**Bos taurus LHPP, Phospholysine phosphohistidine inorganic pyrophosphate phosphatase**

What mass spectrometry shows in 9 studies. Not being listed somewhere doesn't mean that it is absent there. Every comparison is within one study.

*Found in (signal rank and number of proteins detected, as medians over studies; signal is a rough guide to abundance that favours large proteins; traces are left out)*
- liver [#210 of 720 (1 study)]
- vitreous humor [#430 of 1200 (1 study)]
- cerebral cortex [#600 of 1200 (1 study)]
- kidney [#1400 of 5200 (1 study)]
- submandibular gland [#1200 of 3100 (1 study)]
- anterior pituitary [#1400 of 3800 (1 study)]
- granulosa cells [#1600 of 4100 (1 study)]
- arcuate nucleus [#2200 of 4300 (1 study)]
- testis [#2700 of 4400 (1 study)]